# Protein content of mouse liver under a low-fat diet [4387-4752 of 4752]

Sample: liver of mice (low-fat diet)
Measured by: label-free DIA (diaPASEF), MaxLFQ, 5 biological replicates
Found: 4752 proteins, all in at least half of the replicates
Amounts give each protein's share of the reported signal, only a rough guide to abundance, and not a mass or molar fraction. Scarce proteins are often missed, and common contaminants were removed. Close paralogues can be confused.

Rank,Symbol,Name,Amount (ppm)
4387,Cdk11b,Cyclin-dependent kinase 11B,6.8
4388,Upf2,Regulator of nonsense transcripts 2,6.8
4389,Tsc2,Tuberin,6.8
4390,Wtap,Pre-mRNA-splicing regulator WTAP,6.8
4391,Ythdf2,YTH domain-containing family protein 2,6.8
4392,Mcl1,Induced myeloid leukemia cell differentiation protein Mcl-1 homolog,6.8
4393,Bnip3l,BCL2/adenovirus E1B 19 kDa protein-interacting protein 3-like,6.8
4394,Ppp1r3g,Protein phosphatase 1 regulatory subunit 3G,6.8
4395,Dtnb,Dystrobrevin beta,6.8
4396,Cpsf3,Cleavage and polyadenylation specificity factor subunit 3,6.8
4397,Llph,Protein LLP homolog,6.7
4398,Mad1l1,Mitotic spindle assembly checkpoint protein MAD1,6.7
4399,Map2k7,Dual specificity mitogen-activated protein kinase kinase 7,6.7
4400,Mff,Mitochondrial fission factor,6.7
4401,Foxo1,Forkhead box protein O1,6.7
4402,Yipf5,Protein YIPF5,6.7
4403,Ccdc50,Coiled-coil domain-containing protein 50,6.7
4404,Ciao1,Probable cytosolic iron-sulfur protein assembly protein CIAO1,6.7
4405,Commd10,COMM domain-containing protein 10,6.7
4406,P4ha1,Prolyl 4-hydroxylase subunit alpha-1,6.7
4407,Rnf20,E3 ubiquitin-protein ligase BRE1A,6.7
4408,Plvap,Plasmalemma vesicle associated protein,6.7
4409,Tmf1,TATA element modulatory factor,6.7
4410,Rfc2,Replication factor C subunit 2,6.7
4411,Zswim8,Zinc finger SWIM domain-containing protein 8,6.7
4412,Ddhd2,Triacylglycerol hydrolase DDHD2,6.7
4413,Hspbp1,Hsp70-binding protein 1,6.6
4414,Rmc1,Regulator of MON1-CCZ1 complex,6.6
4415,Shank3,SH3 and multiple ankyrin repeat domains protein 3,6.6
4416,Nup50,Nuclear pore complex protein Nup50,6.6
4417,Arfgap3,ADP-ribosylation factor GTPase-activating protein 3,6.6
4418,Sptlc1,Serine palmitoyltransferase 1,6.6
4419,Gtf3c3,,6.6
4420,Pgam5,"Serine/threonine-protein phosphatase PGAM5, mitochondrial",6.6
4421,Smchd1,Structural maintenance of chromosomes flexible hinge domain-containing protein 1,6.6
4422,Bcr,Breakpoint cluster region protein,6.6
4423,Eif4ebp2,Eukaryotic translation initiation factor 4E-binding protein 2,6.6
4424,Man1a2,"Mannosyl-oligosaccharide 1,2-alpha-mannosidase IB",6.6
4425,Ptp4a1,Protein tyrosine phosphatase type IVA 1,6.6
4426,Txlng,Gamma-taxilin,6.6
4427,Snta1,Alpha-1-syntrophin,6.5
4428,Ecd,Protein ecdysoneless homolog,6.5
4429,Vrk2,Serine/threonine-protein kinase VRK2,6.5
4430,Camsap3,Calmodulin-regulated spectrin-associated protein 3,6.5
4431,Ubap1,Ubiquitin-associated protein 1,6.5
4432,Bltp3b,Bridge-like lipid transfer protein family member 3B,6.5
4433,Nosip,Nitric oxide synthase-interacting protein,6.4
4434,Stx17,Syntaxin-17,6.4
4435,Slc30a9,"Proton-coupled zinc antiporter SLC30A9, mitochondrial",6.4
4436,Heatr3,HEAT repeat-containing protein 3,6.4
4437,IntS13,Integrator complex subunit 13,6.4
4438,Nat8f5,Probable N-acetyltransferase family 8 member 5,6.4
4439,Rdh5,Retinol dehydrogenase 5,6.4
4440,Pi4kb,Phosphatidylinositol 4-kinase beta,6.4
4441,Rfc1,Replication factor C subunit 1,6.4
4442,Asns,Asparagine synthetase [glutamine-hydrolyzing],6.3
4443,Ttc32,Tetratricopeptide repeat protein 32,6.3
4444,Nipbl,Nipped-B-like protein,6.3
4445,Stmn1,Stathmin,6.3
4446,Dipk2a,Divergent protein kinase domain 2A,6.3
4447,Utp4,U3 small nucleolar RNA-associated protein 4 homolog,6.3
4448,Cybc1,Cytochrome b-245 chaperone 1,6.3
4449,Ube2a,Ubiquitin-conjugating enzyme E2 A,6.3
4450,Apba3,Amyloid-beta A4 precursor protein-binding family A member 3,6.2
4451,Leo1,RNA polymerase-associated protein LEO1,6.2
4452,Rpap3,RNA polymerase II-associated protein 3,6.2
4453,Tmem59,Transmembrane protein 59,6.2
4454,Rbbp6,E3 ubiquitin-protein ligase RBBP6,6.2
4455,Dnajc28,DnaJ heat shock protein family (Hsp40) member C28,6.2
4456,Cemip2,Cell surface hyaluronidase,6.1
4457,Zbp1,Z-DNA-binding protein 1,6.1
4458,Col6a6,Collagen alpha-6(VI) chain,6.1
4459,Igkv1-135,Immunoglobulin kappa variable 1-135,6.1
4460,Aspa,Aspartoacylase,6.1
4461,Polrmt,"DNA-directed RNA polymerase, mitochondrial",6.1
4462,Kat7,Histone acetyltransferase KAT7,6.1
4463,Gga2,ADP-ribosylation factor-binding protein GGA2,6.1
4464,Sh3bgrl2,SH3 domain-binding glutamic acid-rich-like protein 2,6
4465,Wdr7,WD repeat-containing protein 7,6
4466,Vcam1,Vascular cell adhesion protein 1,6
4467,Bad,BCL2-associated agonist of cell death,6
4468,Mpdz,Multiple PDZ domain protein,6
4469,Abhd2,Monoacylglycerol lipase ABHD2,6
4470,Dop1b,Protein DOP1B,6
4471,Mepce,7SK snRNA methylphosphate capping enzyme,6
4472,Lyrm7,Complex III assembly factor LYRM7,6
4473,Plxnb1,Plexin-B1,6
4474,Ensa,Alpha-endosulfine,5.9
4475,Mios,GATOR2 complex protein MIOS,5.9
4476,Adgrf5,Adhesion G protein-coupled receptor F5,5.9
4477,Ncor1,Nuclear receptor corepressor 1,5.9
4478,Urb1,Nucleolar pre-ribosomal-associated protein 1,5.9
4479,Tmcc1,Transmembrane and coiled-coil domains protein 1,5.9
4480,Vps4a,Vacuolar protein sorting-associated protein 4A,5.9
4481,Dhx32,Putative pre-mRNA-splicing factor ATP-dependent RNA helicase DHX32,5.9
4482,Arhgap45,Rho GTPase-activating protein 45,5.9
4483,Ndrg3,Protein NDRG3,5.8
4484,Rcn3,Reticulocalbin-3,5.8
4485,Ppic,Peptidyl-prolyl cis-trans isomerase C,5.8
4486,Nol6,Nucleolar protein 6,5.8
4487,Wdr45b,WD repeat domain phosphoinositide-interacting protein 3,5.8
4488,Ralgapa2,Ral GTPase-activating protein subunit alpha-2,5.8
4489,Ado,2-aminoethanethiol dioxygenase,5.8
4490,Tep1,Telomerase protein component 1,5.8
4491,Hras,GTPase HRas,5.8
4492,Cyb5d2,Neuferricin,5.8
4493,Coch,Cochlin,5.7
4494,Igf2r,Cation-independent mannose-6-phosphate receptor,5.7
4495,Tyk2,Non-receptor tyrosine-protein kinase TYK2,5.7
4496,F13a1,Coagulation factor XIII A chain,5.7
4497,Hsdl1,Inactive hydroxysteroid dehydrogenase-like protein 1,5.7
4498,Dmap1,DNA methyltransferase 1-associated protein 1,5.7
4499,P2rx4,"Purinergic receptor P2X, ligand-gated ion channel 4",5.7
4500,Adck2,Uncharacterized aarF domain-containing protein kinase 2,5.7
4501,Tnrc6b,Trinucleotide repeat-containing gene 6B protein,5.6
4502,Wdr73,Integrator complex assembly factor WDR73,5.6
4503,Ddx19b,,5.6
4504,Snca,Alpha-synuclein,5.6
4505,Txnip,Thioredoxin-interacting protein,5.6
4506,Aak1,AP2-associated protein kinase 1,5.6
4507,Smg1,Serine/threonine-protein kinase SMG1,5.6
4508,Hgfac,Hepatocyte growth factor activator serine protease,5.6
4509,Plekhg3,Pleckstrin homology domain-containing family G member 3,5.6
4510,Epx,Eosinophil peroxidase,5.6
4511,Trappc12,Trafficking protein particle complex subunit 12,5.5
4512,Slc4a1ap,"Solute carrier family 4 (anion exchanger), member 1, adaptor protein",5.5
4513,Synj1,Synaptojanin-1,5.5
4514,Patl1,Protein PAT1 homolog 1,5.5
4515,Dnaaf5,Dynein axonemal assembly factor 5,5.5
4516,Ramac,RNA guanine-N7 methyltransferase activating subunit,5.5
4517,Dnajc1,DnaJ homolog subfamily C member 1,5.5
4518,Bcat2,"Branched-chain-amino-acid aminotransferase, mitochondrial",5.5
4519,Stim2,Stromal interaction molecule 2,5.5
4520,Ryr1,Ryanodine receptor 1,5.5
4521,Col4a1,Collagen alpha-1(IV) chain,5.4
4522,Slc7a6os,Probable RNA polymerase II nuclear localization protein SLC7A6OS,5.4
4523,Mfap1a/Mfap1b,Microfibrillar-associated protein 1A,5.4
4524,Ces1b,Carboxylic ester hydrolase,5.4
4525,Lrch1,Leucine-rich repeat and calponin homology domain-containing protein 1,5.4
4526,Aftph,Aftiphilin,5.4
4527,Sp3,Transcription factor Sp3,5.4
4528,Xpo4,Exportin-4,5.4
4529,Cmip,C-Maf-inducing protein,5.4
4530,Wdr12,Ribosome biogenesis protein WDR12,5.4
4531,B4galt1,"Beta-1,4-galactosyltransferase 1",5.3
4532,Ddx47,Probable ATP-dependent RNA helicase DDX47,5.3
4533,Elmo2,Engulfment and cell motility protein 2,5.3
4534,Bfar,Bifunctional apoptosis regulator,5.3
4535,Otud4,OTU domain-containing protein 4,5.3
4536,Xiap,E3 ubiquitin-protein ligase XIAP,5.3
4537,Ythdc2,3'-5' RNA helicase YTHDC2,5.3
4538,Mark2,Serine/threonine-protein kinase MARK2,5.3
4539,Dph1,2-(3-amino-3-carboxypropyl)histidine synthase subunit 1,5.2
4540,Cybb,NADPH oxidase 2,5.2
4541,Pex26,Peroxisome assembly protein 26,5.2
4542,Tfrc,Transferrin receptor protein 1,5.2
4543,Abcd4,Lysosomal cobalamin transporter ABCD4,5.2
4544,Colec11,Collectin-11,5.2
4545,Ttc9c,Tetratricopeptide repeat protein 9C,5.2
4546,Ddx27,Probable ATP-dependent RNA helicase DDX27,5.2
4547,Rictor,Rapamycin-insensitive companion of mTOR,5.2
4548,Dnajc10,DnaJ homolog subfamily C member 10,5.2
4549,Slc25a35,Solute carrier family 25 member 35,5.2
4550,Elmo1,Engulfment and cell motility protein 1,5.1
4551,Rint1,RAD50-interacting protein 1,5.1
4552,Ints14,Integrator complex subunit 14,5.1
4553,Nucks1,Nuclear ubiquitous casein and cyclin-dependent kinase substrate 1,5.1
4554,Atg5,Autophagy protein 5,5.1
4555,Nup43,Nucleoporin Nup43,5.1
4556,Prpf3,U4/U6 small nuclear ribonucleoprotein Prp3,5.1
4557,Dars2,"Aspartate--tRNA ligase, mitochondrial",5.1
4558,Strbp,Spermatid perinuclear RNA-binding protein,5.1
4559,Bloc1s5,Biogenesis of lysosome-related organelles complex 1 subunit 5,5
4560,Wdr18,WD repeat-containing protein 18,5
4561,Ranbp9,Ran-binding protein 9,5
4562,Kif2a,Kinesin-like protein KIF2A,5
4563,Siglec1,Sialoadhesin,5
4564,Igkv8-30,Immunoglobulin kappa chain variable 8-30,5
4565,Akap12,A-kinase anchor protein 12,4.9
4566,Stxbp5,Syntaxin-binding protein 5,4.9
4567,Thnsl1,Threonine synthase-like 1,4.9
4568,Tmem129,E3 ubiquitin-protein ligase TM129,4.9
4569,Vsig4,V-set and immunoglobulin domain containing 4,4.9
4570,Ndst1,Bifunctional heparan sulfate N-deacetylase/N-sulfotransferase 1,4.9
4571,Mapt,Microtubule-associated protein tau,4.8
4572,Lsm6,U6 snRNA-associated Sm-like protein LSm6,4.8
4573,Ncbp3,Nuclear cap-binding protein subunit 3,4.8
4574,Chpt1,Cholinephosphotransferase 1,4.8
4575,Terf2ip,Telomeric repeat-binding factor 2-interacting protein 1,4.8
4576,Dhx58,ATP-dependent RNA helicase DHX58,4.8
4577,Skt,Sickle tail protein,4.8
4578,Rcc1l,RCC1-like G exchanging factor-like protein,4.8
4579,Prkci,Protein kinase C iota type,4.8
4580,Cog7,Conserved oligomeric Golgi complex subunit 7,4.8
4581,Errfi1,ERBB receptor feedback inhibitor 1,4.8
4582,Acp2,Lysosomal acid phosphatase,4.8
4583,Tbc1d13,TBC1 domain family member 13,4.8
4584,Spast,Spastin,4.8
4585,Vps41,Vacuolar protein sorting-associated protein 41 homolog,4.8
4586,Exosc1,Exosome complex component CSL4,4.8
4587,Dnajc5,DnaJ homolog subfamily C member 5,4.7
4588,Mlkl,Mixed lineage kinase domain-like protein,4.7
4589,Ddx41,,4.7
4590,Foxred1,FAD-dependent oxidoreductase domain-containing protein 1,4.7
4591,Prpf39,Pre-mRNA-processing factor 39,4.7
4592,Irf6,Interferon regulatory factor 6,4.7
4593,C1qc,Complement C1q subcomponent subunit C,4.7
4594,Ankrd17,Ankyrin repeat domain-containing protein 17,4.7
4595,Fhod1,FH1/FH2 domain-containing protein 1,4.7
4596,Utp20,Small subunit processome component 20 homolog,4.7
4597,Dlg3,,4.7
4598,Adam10,Disintegrin and metalloproteinase domain-containing protein 10,4.6
4599,Slc23a1,Solute carrier family 23 member 1,4.6
4600,Tp53bp2,Apoptosis-stimulating of p53 protein 2,4.6
4601,Shroom1,Protein Shroom1,4.6
4602,Smug1,Single-strand selective monofunctional uracil DNA glycosylase,4.6
4603,Trafd1,TRAF-type zinc finger domain-containing protein 1,4.6
4604,Sap30bp,SAP30-binding protein,4.6
4605,Ralbp1,RalA-binding protein 1,4.6
4606,Paxbp1,PAX3- and PAX7-binding protein 1,4.6
4607,Rhpn2,Rhophilin-2,4.6
4608,Usp8,Ubiquitin carboxyl-terminal hydrolase 8,4.5
4609,Tvp23b,Golgi apparatus membrane protein TVP23 homolog B,4.5
4610,Adgre5,Adhesion G protein-coupled receptor E5,4.5
4611,Csf1r,Macrophage colony-stimulating factor 1 receptor,4.5
4612,Phgdh,D-3-phosphoglycerate dehydrogenase,4.4
4613,Ifitm2,Interferon-induced transmembrane protein 2,4.4
4614,Cdh13,Cadherin-13,4.4
4615,Mettl1,tRNA (guanine-N(7)-)-methyltransferase,4.4
4616,Zranb2,Zinc finger Ran-binding domain-containing protein 2,4.4
4617,Efnb1,Ephrin-B1,4.4
4618,Rcor1,REST corepressor 1,4.4
4619,Rtf1,RNA polymerase-associated protein RTF1 homolog,4.4
4620,Cc2d1a,Coiled-coil and C2 domain-containing protein 1A,4.4
4621,Anxa13,Annexin A13,4.4
4622,Mon1a,Vacuolar fusion protein MON1 homolog A,4.4
4623,Ccdc43,Coiled-coil domain-containing protein 43,4.4
4624,Stradb,STE20-related kinase adapter protein beta,4.4
4625,Ssh3,Protein phosphatase Slingshot homolog 3,4.4
4626,Brat1,Integrator complex assembly factor BRAT1,4.4
4627,Ankrd46,Ankyrin repeat domain-containing protein 46,4.3
4628,Cetn3,Centrin-3,4.3
4629,Xpc,DNA repair protein complementing XP-C cells homolog,4.3
4630,Kank3,KN motif and ankyrin repeat domain-containing protein 3,4.2
4631,Pdzd8,PDZ domain-containing protein 8,4.2
4632,Notch2,Neurogenic locus notch homolog protein 2,4.2
4633,Gmds,"GDP-mannose 4,6 dehydratase",4.2
4634,Mphosph10,U3 small nucleolar ribonucleoprotein protein MPP10,4.2
4635,Parg,Poly(ADP-ribose) glycohydrolase,4.2
4636,Mapkap1,Target of rapamycin complex 2 subunit MAPKAP1,4.2
4637,Trim21,,4.2
4638,Wipf3,WAS/WASL-interacting protein family member 3,4.1
4639,Mustn1,Musculoskeletal embryonic nuclear protein 1,4.1
4640,Sirt4,"NAD-dependent protein lipoamidase sirtuin-4, mitochondrial",4.1
4641,Rrp9,U3 small nucleolar RNA-interacting protein 2,4.1
4642,Arhgap42,Rho GTPase-activating protein 42,4.1
4643,Nifk,MKI67 FHA domain-interacting nucleolar phosphoprotein,4.1
4644,Mlst8,Target of rapamycin complex subunit LST8,4.1
4645,Dhrsx,Polyprenol dehydrogenase,4.1
4646,Ube3b,Ubiquitin-protein ligase E3B,4
4647,Dhx37,,4
4648,Cyp2j7,unspecific monooxygenase,4
4649,Slc12a9,Solute carrier family 12 member 9,4
4650,Rps19bp1,Active regulator of SIRT1,4
4651,Zer1,Protein zer-1 homolog,4
4652,Card6,"Caspase recruitment domain family, member 6",4
4653,Mast3,Microtubule-associated serine/threonine-protein kinase 3,4
4654,Pqbp1,Polyglutamine-binding protein 1,4
4655,Phaf1,Phagosome assembly factor 1,4
4656,Nubp2,Cytosolic Fe-S cluster assembly factor NUBP2,3.9
4657,Qtrt2,Queuine tRNA-ribosyltransferase accessory subunit 2,3.8
4658,Igkv12-46,Immunoglobulin kappa variable 12-46,3.8
4659,Cela3b,Chymotrypsin-like elastase family member 3B,3.8
4660,Maged1,Melanoma-associated antigen D1,3.8
4661,Mcc,Mutated in colorectal cancers,3.8
4662,Lgals4,Galectin-4,3.8
4663,Arhgap6,Rho GTPase-activating protein 6,3.8
4664,Cnrip1,CB1 cannabinoid receptor-interacting protein 1,3.7
4665,Dhx40,Probable ATP-dependent RNA helicase DHX40,3.7
4666,Myof,Myoferlin,3.7
4667,Hip1,Huntingtin-interacting protein 1,3.7
4668,Rfc3,Replication factor C subunit 3,3.7
4669,Glipr2,Golgi-associated plant pathogenesis-related protein 1,3.7
4670,Nip7,60S ribosome subunit biogenesis protein NIP7 homolog,3.7
4671,Nelfa,Negative elongation factor A,3.7
4672,Slc30a1,Proton-coupled zinc antiporter SLC30A1,3.6
4673,Mink1,Misshapen-like kinase 1,3.6
4674,Mpp7,MAGUK p55 subfamily member 7,3.6
4675,Chm,Rab proteins geranylgeranyltransferase component A 1,3.6
4676,Sash1,SAM and SH3 domain-containing protein 1,3.6
4677,Tmem63b,Mechanosensitive cation channel TMEM63B,3.6
4678,Tdrkh,Tudor and KH domain-containing protein,3.5
4679,Atxn3,Ataxin-3,3.5
4680,Gramd2b,GRAM domain-containing protein 2B,3.5
4681,Ap4b1,AP-4 complex subunit beta-1,3.5
4682,Gabarapl2,Gamma-aminobutyric acid receptor-associated protein-like 2,3.4
4683,Rassf8,Ras association domain-containing protein 8,3.4
4684,Dennd2b,DENN domain-containing protein 2B,3.4
4685,Map7d1,MAP7 domain containing 1,3.4
4686,Gucy1a1,Guanylate cyclase soluble subunit alpha-1,3.3
4687,Nmd3,60S ribosomal export protein NMD3,3.3
4688,Rbm33,RNA-binding protein 33,3.3
4689,Pus10,tRNA pseudouridine synthase Pus10,3.3
4690,Ctrl,,3.3
4691,Ghr,Growth hormone receptor,3.3
4692,Ebna1bp2,Probable rRNA-processing protein EBP2,3.3
4693,Tsku,Tsukushi,3.3
4694,Akap17a,A-kinase anchoring protein 17A,3.3
4695,Rab13,Ras-related protein Rab-13,3.2
4696,Patj,InaD-like protein,3.2
4697,Prcc,,3.2
4698,Ndufaf5,"Arginine-hydroxylase NDUFAF5, mitochondrial",3.2
4699,Vps50,Syndetin,3.2
4700,Mettl2,tRNA N(3)-cytidine methyltransferase METTL2,3.2
4701,Acsm2,"Acyl-coenzyme A synthetase ACSM2, mitochondrial",3.2
4702,Asb6,Ankyrin repeat and SOCS box protein 6,3.1
4703,Kidins220,Kinase D-interacting substrate of 220 kDa,3.1
4704,Glt1d1,Glycosyltransferase 1 domain-containing protein 1,3.1
4705,Slc25a47,Solute carrier family 25 member 47,3.1
4706,Evl,Ena/VASP-like protein,3.1
4707,Bop1,Ribosome biogenesis protein BOP1,3
4708,Ppl,Periplakin,3
4709,Art4,Ecto-ADP-ribosyltransferase 4,3
4710,Rabepk,Rab9 effector protein with kelch motifs,3
4711,Ano10,Anoctamin-10,2.9
4712,Cela1,Chymotrypsin-like elastase family member 1,2.9
4713,Carmil1,F-actin-uncapping protein LRRC16A,2.9
4714,Ammecr1l,AMMECR1-like protein,2.8
4715,Jmjd6,Bifunctional arginine demethylase and lysyl-hydroxylase JMJD6,2.8
4716,Ccnt1,Cyclin-T1,2.8
4717,Pvalb,Parvalbumin alpha,2.8
4718,Slx9,Ribosome biogenesis protein SLX9 homolog,2.7
4719,Nfxl1,"Nuclear transcription factor, X-box binding-like 1",2.6
4720,Zhx2,Zinc fingers and homeoboxes protein 2,2.5
4721,Ckm,Creatine kinase M-type,2.5
4722,Kctd10,BTB/POZ domain-containing adapter for CUL3-mediated RhoA degradation protein 3,2.5
4723,Ash2l,Set1/Ash2 histone methyltransferase complex subunit ASH2,2.5
4724,Mtg2,Mitochondrial ribosome-associated GTPase 2,2.5
4725,Exoc6b,Exocyst complex component 6B,2.5
4726,Golt1b,Vesicle transport protein GOT1B,2.5
4727,Atp6v0a2,V-type proton ATPase 116 kDa subunit a 2,2.5
4728,Fnbp1,Formin-binding protein 1,2.5
4729,Iqsec1,IQ motif and Sec7 domain 1,2.4
4730,Ehmt1,Histone-lysine N-methyltransferase EHMT1,2.4
4731,Gemin5,Gem-associated protein 5,2.4
4732,Ric1,Guanine nucleotide exchange factor subunit RIC1,2.3
4733,Cyp2j12,unspecific monooxygenase,2.3
4734,Dmxl1,DmX-like protein 1,2.3
4735,Rpap1,RNA polymerase II-associated protein 1,2.3
4736,Gtf3c1,General transcription factor 3C polypeptide 1,2.3
4737,Pcf11,Pre-mRNA cleavage complex 2 protein Pcf11,2.2
4738,Grtp1,Growth hormone-regulated TBC protein 1,2.2
4739,Tlcd2,TLC domain-containing protein 2,2.2
4740,Slc30a10,Calcium/manganese antiporter SLC30A10,2.2
4741,Maco1,Macoilin,2.2
4742,Dus2,tRNA-dihydrouridine(20) synthase [NAD(P)+]-like,2.2
4743,Mmrn2,Multimerin-2,2.1
4744,Ighv4-1,Immunoglobulin heavy variable 4-1,2
4745,Tsc1,Hamartin,1.9
4746,Rbm4b,RNA-binding protein 4B,1.8
4747,Hsd3b2,3 beta-hydroxysteroid dehydrogenase/Delta 5-->4-isomerase type 2,1.6
4748,Klhdc10,Kelch domain-containing protein 10,1.5
4749,H2-T23,"H-2 class I histocompatibility antigen, D-37 alpha chain",1.4
4750,Irs1,Insulin receptor substrate 1,1.2
4751,Ptgfrn,Prostaglandin F2 receptor negative regulator,1
4752,Ibtk,Inhibitor of Bruton tyrosine kinase,0.7